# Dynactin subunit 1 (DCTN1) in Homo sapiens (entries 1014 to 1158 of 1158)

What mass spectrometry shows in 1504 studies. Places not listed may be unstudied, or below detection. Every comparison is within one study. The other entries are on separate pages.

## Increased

* neurons vs neural progenitor cells, in cortical neurons differentiated from human induced pluripotent stem cells vs neural progenitor cells differentiated from human induced pluripotent stem cells: 2.5-fold (n=6)
* cortical organoids (IDMA medium) vs undifferentiated iPSCs, in 10-week cortical organoids differentiated from human induced pluripotent stem cells vs human induced pluripotent stem cells (UCLiOO017-A-1 line): 3.8-fold (n=3)
* cortical organoids (BrainPhys medium) vs undifferentiated iPSCs, in 10-week cortical organoids differentiated from human induced pluripotent stem cells vs human induced pluripotent stem cells (UCLiOO017-A-1 line): 3-fold (n=3)
* 14 days of differentiation (PBS) vs undifferentiated, in human neural stem cells differentiated in culture for 14 days vs human neural stem cells in culture: 1.8-fold (n=3)
* gefitinib-resistant HCC827/GR vs parental HCC827, in human HCC827 lung adenocarcinoma cells: 1.7-fold (n=3)
* Httex1 72Q-GFP vs GFP alone, in urea-soluble insoluble fraction of human HEK293 cells transfected with huntingtin exon 1 constructs: 6.2-fold (n=3)
* day 12 of hepatogenic differentiation vs day 0 undifferentiated, in human induced pluripotent stem cells undergoing hepatogenic differentiation: 1.7-fold (n=4)
* day 20 of HC3X differentiation vs day 0 undifferentiated, in human induced pluripotent stem cells undergoing hepatogenic differentiation: 1.8-fold (n=4)
* ATRA (10 µM, 72 h) vs no ATRA, wild type, in human HL-60 cells: 1.6-fold (n=2)
* 25 µM mitragynine (24 h) vs DMSO vehicle, in human HT-29 colorectal adenocarcinoma cells: 1.6-fold (n=5)
* ionizing radiation-induced senescence vs proliferating cells, in human hTERT RPE-1 retinal pigment epithelial cells: 1.5-fold (n=4)
* Ngn2-induced neurons (18 days) vs hiPSCs, in human hiPSC-derived Ngn2-induced neurons vs human hiPSCs: 3.9-fold (n=2)
* day 2 vs day 0 of neuronal differentiation, in H9 human embryonic stem cells differentiating into induced neurons by NGN2 induction: 1.5-fold (n=2)
* day 4 vs day 0 of neuronal differentiation, in H9 human embryonic stem cells differentiating into induced neurons by NGN2 induction: 1.6-fold (n=2)
* day 6 vs day 0 of neuronal differentiation, in H9 human embryonic stem cells differentiating into induced neurons by NGN2 induction: 1.9-fold (n=2)
* day 8 vs day 0 of neuronal differentiation, in H9 human embryonic stem cells differentiating into induced neurons by NGN2 induction: 2.4-fold (n=2); this study has 2 more such comparisons
* 9 days of differentiation vs undifferentiated iPSCs, in human iPSC-derived NGN2-induced glial-free excitatory neurons (igNeurons) differentiated from iPSCs: 4.5-fold (n=3)
* day 40 neurons vs undifferentiated iPSCs, in human iPSC-derived NGN2-induced glial-free excitatory neurons (igNeurons) differentiated from iPSCs: 5.1-fold (n=3)
* day 7 of neuronal induction vs undifferentiated iPSCs, in human iPSC-derived cells carrying doxycycline-inducible NGN2, cultured feeder-free: 4.5-fold (n=3)
* day 14 of neuronal induction vs undifferentiated iPSCs, in human iPSC-derived cells carrying doxycycline-inducible NGN2, cultured feeder-free: 4-fold (n=3)
* day 60 vs day 5 of maturation, wild type, in human iPSC-derived cardiomyocytes: 2.1-fold (n=3)
* day 60 vs day 5 of maturation, cTnC D65A mutant, in human iPSC-derived cardiomyocytes: 1.6-fold (n=3)
* iPSC-derived endothelial cells (day 21) vs undifferentiated iPSCs, in human iPSC-derived endothelial cells vs human induced pluripotent stem cells: 2.5-fold (n=3)
* day 17 of differentiation vs day 0, in human induced pluripotent stem cells differentiated into keratinocytes in culture: 1.9-fold (n=5)
* day 3 of neuronal differentiation vs undifferentiated iPSCs, in human KOLF2.1J iPSCs differentiated into neurons in culture: 1.8-fold (n=5)
* day 7 of neuronal differentiation vs undifferentiated iPSCs, in human KOLF2.1J iPSCs differentiated into neurons in culture: 3.7-fold (n=5)
* day 10 of neuronal differentiation vs undifferentiated iPSCs, in human KOLF2.1J iPSCs differentiated into neurons in culture: 4.2-fold (n=5)
* day 14 of neuronal differentiation vs undifferentiated iPSCs, in human KOLF2.1J iPSCs differentiated into neurons in culture: 3.8-fold (n=5); this study has 2 more such comparisons
* day 3 vs day 0 of doxycycline-induced NGN3 differentiation, in human NGN3-inducible iPSC-derived neurons (NGN3m line) differentiated in culture: 1.9-fold (n=3)
* day 5 vs day 0 of doxycycline-induced NGN3 differentiation, in human NGN3-inducible iPSC-derived neurons (NGN3m line) differentiated in culture: 3.3-fold (n=3)
* day 5 vs day 3 of doxycycline-induced NGN3 differentiation, in human NGN3-inducible iPSC-derived neurons (NGN3m line) differentiated in culture: 1.7-fold (n=3)
* severe alcohol-related hepatitis vs healthy liver, in RIPA-soluble protein fraction of human liver tissue: 1.6-fold (n=11)
* alcohol-related cirrhosis vs healthy liver, in RIPA-soluble protein fraction of human liver tissue: 1.5-fold (n=11)
* day 15 of differentiation vs day 0, wild type, in human LUHMES cells differentiated towards neurons in culture: 3.2-fold (n=3)
* TGF-β1 (10 days) vs untreated, in human MCF10A cells: 1.4-fold (n=2)
* palbociclib (7 days) vs DMSO, in serum-containing medium, in human MDA-MB-231 breast cancer cells: 1.4-fold (n=2)
* palbociclib (7 days) vs DMSO, serum-free medium for the last 24 h, in human MDA-MB-231 breast cancer cells: 1.3-fold (n=3)
* palbociclib (7 days) vs DMSO, in serum-free culture medium of human MDA-MB-231 breast cancer cells: 1.3-fold (n=3)
* MDA-MB-231 triple-negative breast cancer cells vs non-tumorigenic MCF-10A cells, in human MDA-MB-231 breast cancer cells vs human MCF-10A breast epithelial cells: 1.8-fold (n=9)
* differentiation time point 10 vs time point 1, in human iPSC-derived patterned motor neurons: 2.5-fold (n=2)
* TGFb1 (20 ng/ml, 5 h) vs untreated, both with control siRNA, in conditioned medium of immortalized Duchenne muscular dystrophy human myotubes: 2.8-fold (n=3)
* neural progenitor cells vs pluripotent stem cells, in neural progenitor cells differentiated from human induced pluripotent stem cells vs human induced pluripotent stem cells: 3.6-fold (n=6)
* day 21 neural stem cells vs day 0 iPSCs, in 3D neural stem cell spheroids derived from human SBAD2 iPSCs by neural induction vs human SBAD2 induced pluripotent stem cells: 3.1-fold (n=5)
* day 8 vs day 0 of neuronal induction, 2D culture, in human ReNcell neural stem cells differentiated into neurons: 1.5-fold (n=2)
* day 18 vs day 0 of neuronal induction, 2D culture, in human ReNcell neural stem cells differentiated into neurons: 1.5-fold (n=2)
* palbociclib alone (enlarged) vs palbociclib plus Torin1 for 6 days, in human RPE1 cells arrested in G1 with palbociclib: 1.4-fold (n=3)
* TNF plus cycloheximide (4 h) vs before treatment, in culture supernatant of human THP-1 cells: 3.8-fold (n=4)
* TNF plus cycloheximide (24 h) vs before treatment, in culture supernatant of human THP-1 cells: 2.2-fold (n=4)

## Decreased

* 22Rv1 prostate cancer cells vs benign RWPE-1 cells, both in MEM, in human 22Rv1 prostate cancer cells vs human RWPE-1 benign prostate epithelial cells: 1.7-fold (n=3)
* EBV infection (4 days) vs uninfected, in primary B cells isolated from human peripheral blood and cultured: 1.3-fold (n=3)
* EBV infection (7 days) vs uninfected, in primary B cells isolated from human peripheral blood and cultured: 1.4-fold (n=3)
* EBV infection (14 days) vs uninfected, in primary B cells isolated from human peripheral blood and cultured: 1.4-fold (n=3)
* adipogenic differentiation (14 days) vs undifferentiated, in human bone marrow-derived mesenchymal stromal cells expanded in culture: 1.9-fold (n=5)
* STM METTL3 inhibitor vs DMSO, in secreted proteins in conditioned medium of cultured human cells: 1.6-fold (n=4)
* leader vs follower subpopulation, in conditioned medium of human H1299 leader subpopulation cells vs conditioned medium of human H1299 follower subpopulation cells: 1.6-fold (n=4)
* conversion into adipocyte-like cells vs non-converted fibroblasts, in normal human dermal fibroblasts cultured in vitro: 1.6-fold (n=6)
* 120 days of differentiation vs undifferentiated stem cells, in human neocortex-derived neuroepithelial stem cell cultures: 1.6-fold (n=2)
* HNF4A DNA-binding domain deletion vs wild type, at day 16, in immature hepatocytes (day 16 of differentiation) derived from human embryonic stem cells: 1.7-fold (n=4)
* narciclasine (24 h) vs DMSO, in human HMC3 microglial cells: 1.6-fold (n=3)
* iPSC 201B7 vs parental dermal fibroblasts, in human induced pluripotent stem cells 201B7 vs human dermal fibroblasts HDF1388 in culture: 3.6-fold (n=3)
* aneurysm tissue without thrombus vs control aorta, in infrarenal abdominal aorta tissue from human adults: 1.9-fold (n=5)
* pro-fibrotic conditions (no bFGF, higher seeding density) vs control (bFGF), in decellularized extracellular matrix deposited by iPSC-derived cardiac fibroblasts: 2-fold (n=3)
* day 17 of differentiation vs day 0 iPSCs, in human Ff-I01 iPSCs differentiated into hepatocyte-like cells in 2D culture: 1.6-fold (n=2)
* ATP6V1E1 knockdown vs non-targeting control, in lysosomes isolated by Lyso-IP from human K562 CRISPRi cells (total lysosomal extract): 1.4-fold (n=3)
* imatinib-resistant ImR vs parental K562, both drug-free, in human K562 chronic myeloid leukemia cells and their imatinib-resistant derivative ImR: 1.6-fold (n=4)
* LNCaP prostate cancer cells vs benign RWPE-1 cells, both in MEM, in human LNCaP prostate cancer cells vs human RWPE-1 benign prostate epithelial cells: 2-fold (n=3)
* pancreatoblastoma vs normal, in formalin-fixed paraffin-embedded pancreas tissue from people: 1.7-fold (n=9)
* 500 nM brequinar (7 days) vs DMSO, in human PaTu-8902 pancreatic cancer cells: 1.5-fold (n=3)
* 5 uM brequinar (7 days) vs DMSO, in human PaTu-8902 pancreatic cancer cells: 1.3-fold (n=3)
* periprosthetic joint infection vs non-infectious arthroplasty failure, in sonicate fluid from arthroplasty components removed at revision surgery from people: 1.6-fold (n=24)

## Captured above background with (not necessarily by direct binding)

* ARNTL pull-down vs IgG, enzalutamide-resistant 42D cells, in RIME pull-downs from human 42D enzalutamide-resistant prostate cancer cells: 5.1-fold (n=4)
* Sid bait pull-down vs resin without bait, untreated cells, in Sid-bait resin pull-downs from human cultured cells: 3.7-fold (n=3)
* Sid bait pull-down vs resin without bait, monensin-treated cells, in Sid-bait resin pull-downs from human cultured cells: 4.1-fold (n=3)
* 45S rRNA FISH+ labeling vs control, in streptavidin pull-downs of biotinylated proteins from fixed human cultured cells: 2.7-fold (n=3)
* ADAR1 p150 EAA mutant bait vs GFP control bait, no interferon, in tagged-bait pull-downs from human Flp-In T-REx 293 cells: 3.4-fold (n=3)
* anti-Protrudin immunoprecipitation vs no-antibody control, in immunoprecipitates from DSP-crosslinked human HCT116 cells: 4-fold (n=3)
* GFP-METTL9 pull-down vs GFP alone, in GFP-Trap pull-downs from human HEK-293 T-REx Flp-In cells: 4.8-fold (n=3)
* 10 µM P4:30 probe vs DMSO without probe, in streptavidin pull-downs of probe-labeled proteins from HEK293 cell lysate: 2-fold (n=4, technical repeats)
* GFP-MGF360-21R pull-down vs GFP alone, in anti-GFP pull-downs from human HEK293 cells infected with ASFV: 2.1-fold (n=3)
* APEX-ABCC4 vs knockout cells without APEX construct, DMSO-treated, in streptavidin pull-downs of APEX-ABCC4 proximity labeling in ABCC4-knockout HEK293 cells: quantified only in ABCC4 DMSO (n=2)
* LYN-miniTurbo pull-down vs GFP-miniTurbo, both DMSO, in streptavidin pull-downs of miniTurbo proximity labelling in human Flp-In T-REx 293 cells: 4-fold (n=3)
* HA-ACKR3 pull-down vs empty plasmid mock pull-down, in anti-HA pull-downs from human HEK293T cells transiently transfected with plasmid: 25-fold (n=3)
* BirA*-LSD1 pull-down vs BirA*-NLS, in streptavidin pull-downs from human HEK293T cells transiently expressing BirA* fusion proteins: 4.2-fold (n=3)
* HDAC1-BirA* pull-down vs BirA*-NLS, in streptavidin pull-downs from human HEK293T cells transiently expressing BirA* fusion proteins: 2.5-fold (n=3)
* ARL6IP1-FAM134B heterodimer (V1-ARL6IP1/V2-FAM134B) pull-down vs Venus control, in GFP-Trap pull-downs from human HEK293T cells transiently expressing split-Venus constructs: 2.2-fold (n=3)
* FAM134C homodimer pull-down vs Venus fragments alone, in anti-GFP pull-downs from human HEK293T cells transiently expressing split-Venus fragments: quantified only in FAM134C homodimer (n=3)
* CQ83 probe vs no probe, in streptavidin pull-downs from lysates of human HEK293T cells: 2.6-fold (n=2, technical repeats)
* CDK5RAP2 pull-down vs no-antibody control, DMSO-treated, in centrosome-bait immunoprecipitates from iPSC-derived human neural stem cells (day 15): quantified only in CDK5RAP2 DMSO (n=4)
* EV RNA-tagged pull-down vs control, 3 h co-incubation, in RNA-binding protein pull-downs from human Jurkat T cells co-incubated with EVs from RBE cells: quantified only in EV RNA 3 h (n=3)
* EV RNA-tagged pull-down vs control, 5 h co-incubation, in RNA-binding protein pull-downs from human Jurkat T cells co-incubated with EVs from RBE cells: quantified only in EV RNA 5 h (n=3)
* ARNTL pull-down vs IgG, cells in FBS, in RIME pull-downs from human LNCaP prostate cancer cells: 5.3-fold (n=4)
* ARNTL pull-down vs IgG, cells treated with enzalutamide for 48 h, in RIME pull-downs from human LNCaP prostate cancer cells: 4.4-fold (n=4)
* TRIM24 pull-down vs IgG, in RIME pull-downs from human MCF-7 cells: 3-fold (n=4)
* IFNAR2-TurboID vs Lyn11-GFP-TurboID, no IFN-α2, in streptavidin pull-downs of biotinylated proteins from human MRC-5/hTERT lung fibroblasts expressing TurboID fusions: quantified only in IFNAR2 0 min (n=3)
* IFNAR2-TurboID vs Lyn11-GFP-TurboID, both with IFN-α2 for 60 min, in streptavidin pull-downs of biotinylated proteins from human MRC-5/hTERT lung fibroblasts expressing TurboID fusions: quantified only in IFNAR2 60 min (n=3)
* BirA-KINDLIN3 vs wild type, both with biotin, in streptavidin pull-downs from human NB4 promyelocytic leukemia cells differentiated with ATRA for 7 days: 63-fold (n=3)
* BirA-KINDLIN3 vs wild type, both without added biotin, in streptavidin pull-downs from human NB4 promyelocytic leukemia cells differentiated with ATRA for 7 days: 5-fold (n=3)
* miniTurbo-mCherry-p62 proximity labelling vs mCherry-p62 without miniTurbo, in streptavidin pull-downs of biotinylated proteins from human RPE1 cells stably expressing mCherry-p62: 2.6-fold (n=4)

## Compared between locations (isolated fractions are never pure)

* embryonal carcinoma cells vs foreskin fibroblasts, in Homo sapiens: 2-fold lower (n=3)
* anion exchange late peak vs protein extract, in guanidine-HCl extracts of thoracic aortic aneurysm tissue from patients: 2.3-fold higher (n=4)
* anion exchange early peak vs protein extract, in guanidine-HCl extracts of thoracic aortic aneurysm tissue from patients: 3.1-fold higher (n=3)
* density fraction 4 (endo-lysosomal-enriched EVs) vs fraction 1 (plasma membrane-enriched EVs), in extracellular vesicles isolated by density gradient from postmortem brain tissue of individuals with Alzheimer's disease: 1.7-fold higher (n=8)
* cancer-associated fibroblasts vs cancer cell lines, in Homo sapiens: 1.8-fold higher (n=3)
* P1 subpopulation vs unfractionated bulk sEVs, in Homo sapiens cardiac progenitor cells extracellular vesicles: 1.9-fold lower (n=4)
* nucleus vs cytosol, resting cells, in Homo sapiens CD4+ T cells: 3.4-fold lower (n=3)
* membrane/organelle fraction vs cytosol, resting cells, in Homo sapiens CD4+ T cells: 3.1-fold lower (n=3)
* isolated cerebral vessels vs bulk cortical tissue, in cortical brain tissue of healthy adult humans: 3.1-fold lower (n=4)
* nucleus vs cytoplasm in mock-infected cells, in Homo sapiens cultured cells: 14-fold lower (n=4)
* embryonic stem cells vs foreskin fibroblasts, in Homo sapiens: 2.7-fold lower (n=3)
* fibroblasts vs embryonic stem cells, in Homo sapiens: 2.2-fold higher (n=3)
* fibroblasts vs iPSCs, in Homo sapiens: 2.3-fold higher (n=3)
* foreskin fibroblasts vs H9 embryonic stem cells, in Homo sapiens: 1.7-fold higher (n=3)
* foreskin fibroblasts vs HS980 embryonic stem cells, in Homo sapiens: 1.7-fold higher (n=3)
* nuclear vs cytoplasmic fraction, mock-infected, in Homo sapiens foreskin fibroblasts: 3.2-fold lower (n=3)
* nuclear fraction vs cytoplasmic fraction, in Homo sapiens HEK293F cells: 2.3-fold lower (n=4)
* hepatic stellate cells vs hepatocytes, in Homo sapiens: 4.7-fold higher (n=3)
* HepG2 cells vs PH5CH hepatocytes, in Homo sapiens: 1.6-fold lower (n=3)
* HUVECs vs iPSCs, in Homo sapiens: 2.7-fold higher (n=3)
* 100,000 g pellet vs 10,000 g pellet, in extracellular vesicles from conditioned medium of human Jurkat cells: 1.8-fold lower (n=3)
* liver sinusoidal endothelial cells vs hepatocytes, in Homo sapiens: 4.1-fold higher (n=3)
* low-density vs normal-density neutrophils, both from G-CSF-treated donors, in Homo sapiens: 1.7-fold lower (n=6)
* nucleus vs whole cell input, in human neural stem cells: 2.8-fold lower (n=4)
* nucleus vs cytosol, in human neural stem cells: 3.2-fold lower (n=4)
* hSYN1::dTomato+ neurons vs SOX2::EGFP+ progenitors at day 40, in Homo sapiens: 1.4-fold higher (n=3)
* hSYN1::dTomato+ neurons vs SOX2::EGFP+ progenitors at day 60, in Homo sapiens: 1.3-fold higher (n=3)
* RKO cells vs iPSCs, in Homo sapiens: 1.6-fold higher (n=3)
* RS4;11 B-ALL cells vs EBV B lymphoblastoid cells, in Homo sapiens cell surface: 3.6-fold lower (n=3)
* tumor cell compartment vs stroma compartment, primary tumor, in Homo sapiens: 3.1-fold higher (n=12)
* small membrane-bound remnants vs cell lysate, in human SW480 colorectal cancer cells: quantified only in SW480 sMB-R (n=3)
* extruded nanovesicles vs whole cell lysate, in Homo sapiens trophectoderm stem cells: 6.8-fold lower (n=5)
* extracellular vesicles vs whole cell lysate, in Homo sapiens trophectoderm stem cells: 1.5-fold higher (n=6)

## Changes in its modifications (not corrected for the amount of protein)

* K242 acetylation (Q14203): HDAC3 knockout with catalytically inactive HDAC3 vs wild type, in human HAP1 cells: 1.5-fold lower (n=3)
* K385 acetylation (Q14203): HDAC3 knockout with catalytically inactive HDAC3 vs wild type, in human HAP1 cells: 1.5-fold lower (n=3)
* K390 acetylation (Q14203): HDAC3 knockout with catalytically inactive HDAC3 vs wild type, in human HAP1 cells: 1.3-fold lower (n=3)
* K683 acetylation (Q14203): HDAC3 knockout with catalytically inactive HDAC3 vs wild type, in human HAP1 cells: 1.5-fold lower (n=3)
* S105 phosphorylation (Q14203): 10% serum (10 min) vs untreated, in human cardiac myocytes (HCM) in culture: 2.5-fold higher (n=4)
* S1153 phosphorylation (Q14203): 10% serum (10 min) vs untreated, in human cardiac myocytes (HCM) in culture: 2.1-fold lower (n=4)
* S1180 phosphorylation (Q14203): 10% serum (10 min) vs untreated, in human HepG2 cells: 14-fold lower (n=4)
* S19 phosphorylation (Q14203): vvDD-IL2 vaccinia virus infection vs mock, in human PANC-1 pancreatic carcinoma cells: 1.4-fold higher (n=4)
* S19 phosphorylation (Q14203): DYRK1B-SFB overexpression (doxycycline, 36 h) vs DYRK1B control line, in human RPE1 epithelial cells: 1.7-fold higher (n=2)
* S357 phosphorylation (Q14203): vvDD-IL2 vaccinia virus infection vs mock, in human PANC-1 pancreatic carcinoma cells: 1.9-fold higher (n=4)
* T108 phosphorylation (Q14203): 10% serum (10 min) vs untreated, in human BT-474 cells: 1.5-fold higher (n=4)
* T108 phosphorylation (Q14203): okadaic acid vs untreated, in human retinal pigment epithelial cells: 1.5-fold higher (n=3)
* T108 phosphorylation (Q14203): DYRK1B-SFB overexpression (doxycycline, 36 h) vs DYRK1B control line, in human RPE1 epithelial cells: 2.2-fold lower (n=2)
* T122 phosphorylation (Q14203): vvDD-IL2 vaccinia virus infection vs mock, in human PANC-1 pancreatic carcinoma cells: 1.3-fold lower (n=4)